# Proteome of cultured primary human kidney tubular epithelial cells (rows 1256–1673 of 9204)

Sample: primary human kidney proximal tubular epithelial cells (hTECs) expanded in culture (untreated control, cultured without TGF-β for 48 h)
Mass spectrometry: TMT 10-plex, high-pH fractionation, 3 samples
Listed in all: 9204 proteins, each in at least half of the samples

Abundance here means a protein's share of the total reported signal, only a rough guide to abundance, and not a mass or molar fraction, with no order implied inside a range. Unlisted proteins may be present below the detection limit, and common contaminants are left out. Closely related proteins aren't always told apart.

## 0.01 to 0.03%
AACS; ABCC1; ABCC4; ABCD3; ABCF3; ABR; ACOT7; ACOX1; ADAM10; ADAM9; ADK; ADSL; AFG2A; AGK; AHSA1; AK4; AKR1C3; ALDOC; ALYREF; AMPD2; ANKFY1; ANKHD1; ANKLE2.
ANO10; APP; APRT; ARF5; ARF6; ARHGAP18; ARHGAP35; ARHGAP5; ARL8B; ARMC9; ASAP2; ASL; ATP1B3; ATP2B4; ATP6V0D1; ATP6V1H; ATXN10; ATXN2; BAG2; BAG3; BCAP29; BCAR1; BDH2.
BICC1; BICD2; BLMH; BUB3; C16orf62; CAB39; CAMSAP1; CAMSAP2; CARM1; CCDC93; CCN1; CD59; CDC42; CDC5L; CDK11B; CEMIP2; CERT1; CHD2; CHORDC1; CLIP2; CLPX; CMAS; CMBL.
CMPK1; CNPY2; COL18A1; COL4A1; COL5A2; COL7A1; CPNE1; CPOX; CPSF2; CPT2; CRYBG3; CTR9; CTSA; CTSC; CTSZ; CUL4A; CYRIB; DAP3; DCDC2; DCTN3; DDX18; DDX23; DDX24.
DECR1; DENND4C; DGKA; DHRS7; DHX30; DIP2B; DLAT; DNAJA1; DNAJB1; DNAJC10; DNAJC11; DPM1; DPP9; DRG1; DTX3L; DYNC2H1; DYNLL1; EBNA1BP2; ECE1; ECH1; EFL1; EIF4H; ELMO2.
ELOB; ELOC; EML1; ENAH; ENO2; EPB41L1; EPG5; EPPK1; EPS15; EPS15L1; ERH; ETFA; EWSR1; EXOC1; EXOC6B; EXOC7; EXOC8; EXOSC10; FABP5; FAF2; FAH; FAM114A2; FAM98A.
FARSA; FBLIM1; FDXR; FGD4; FKBP15; FKBP7; FLOT1; FLOT2; FMNL2; FNBP1L; FNDC3A; FRYL; FUS; GAA; GAK; GALE; GEMIN5; GGH; GIGYF2; GNA11; GNL2; GNPDA1; GOPC.
GPS1; GPX4; GRIPAP1; GRN; GSDME; GSTM3; HBS1L; HCFC1; HDAC2; HERC2; HIBCH; HIP1R; HMGCL; HMOX2; HNRNPAB; HNRNPH2; HNRNPH3; HOOK3; HSPA12A; IGF2BP1; IGFBP7; IST1; ITGA11.
ITPRID2; ITSN2; JAK1; KIAA1217; KIF2A; KIFBP; LAMP2; LGALS3BP; LPP; LRPAP1; LRRC40; LSS; LUC7L3; LYPLA2; MAN2A1; MAP2K2; MCAM; MCM6; ME1; ME2; MICAL1; MICAL2; MLLT4.
MMS19; MON2; MRC2; MRPS5; MYCBP2; MYDGF; MYH14; NAA10; NAGK; NAP1L4; NAPG; NAV1; NCBP1; NCLN; NDUFA10; NDUFA9; NDUFV1; NEDD8-MDP1; NEFL; NEK9; NF2; NFKB2; NIBAN1.
NKRF; NLN; NSFL1C; NUDCD1; NUDT5; NUP133; OAT; OGT; OSBPL8; OXCT1; P3H2; PACS1; PAFAH1B2; PBDC1; PBXIP1; PCCA; PCK2; PDAP1; PDHB; PDS5A; PEA15; PFKM; PFN2.
PGAM5; PI4KA; PIK3C2A; PITPNA; PKN1; PLCG1; PLEKHA5; PMPCB; PNN; POP1; PPFIA1; PPIL1; PPL; PPM1G; PPP2R2A; PPP6R3; PRCP; PRKAG1; PRKAR1A; PRKCA; PRRC1; PRRC2B; PSIP1.
PSMA2; PSMB3; PSMB5; PSMD14; PSPC1; PTK7; PTMS; PTPA; PTPN12; PTPN13; PUM1; PUM3; QPRT; RAB12; RAB13; RAB18; RAB6A; RAB8A; RABEP1; RABGAP1; RALA; RASA1; RBBP7.
RBM28; RBM4; RETSAT; REXO2; RFTN1; RNMT; RPA1; RPAP3; RPL14; RPL27A; RPL35; RPL38; RPS20; RPS23; RPS27; RRAGC; RRAS; RSF1; RTF1; SAR1A; SART1; SEL1L; SGPL1.
SGTA; SH3BGRL3; SHTN1; SKIC2; SLC12A4; SLC25A11; SLC25A13; SLC4A7; SLIRP; SLMAP; SMARCA4; SMARCA5; SMARCC1; SMCHD1; SMG1; SMTN; SNRPA; SNRPB; SNX3; SON; SPART; SPTLC1; SRI.
SRP14; SRSF2; SSBP1; STAT6; STIM1; STOML2; STXBP2; STXBP3; SUPT6H; SURF4; SYMPK; TANC1; TBC1D9B; TBCA; TBCD; TFAM; TGFB1I1; TGOLN2; THOC2; TIAL1; TIMM44; TIPRL; TM9SF2.
TM9SF3; TMED9; TMF1; TMTC3; TMX1; TOMM34; TOMM40; TP53I3; TRA2B; TRAPPC8; TRIP10; TRIP12; TRNT1; TSG101; TSN; TTLL12; TUBA4A; TXNL1; UAP1; UBA2; UBE2K; UBE2L3; UBE2N.
UBE3C; UBLCP1; UBR1; UBR5; UCHL3; UGGT2; UQCRFS1; USP24; UTP20; VAPB; VBP1; VCPIP1; VPS11; VPS18; VPS4A; VPS4B; VPS53; WASHC2A; WDR11; WNK1; XPOT; YKT6; ZC3H18.
ZC3H7A; ZFR; ZMPSTE24; ZZEF1.